**Tc00.1047053509057.20 – Importin subunit alpha, Trypanosoma cruzi**

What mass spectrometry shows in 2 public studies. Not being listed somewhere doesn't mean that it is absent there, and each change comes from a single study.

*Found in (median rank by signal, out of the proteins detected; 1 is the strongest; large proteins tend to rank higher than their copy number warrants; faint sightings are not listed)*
amastigotes; #490 of 4700 (1 study)
trypomastigotes; #570 of 3400 (1 study)
epimastigotes; #1000 of 7500 (1 study)
cultured cells; #870 of 1900 (1 study)